## Os11g0153600, Os11g0153600 protein, Oryza sativa

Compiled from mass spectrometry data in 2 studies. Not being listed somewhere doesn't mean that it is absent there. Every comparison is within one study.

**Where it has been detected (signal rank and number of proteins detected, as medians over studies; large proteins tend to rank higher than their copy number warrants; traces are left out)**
- seedling | no. 1800 of 4200 (1 study)
- shoot (Oryza sativa with Rhizoctonia solani) | no. 2000 of 4300 (1 study)
- shoot | no. 2300 of 4300 (1 study)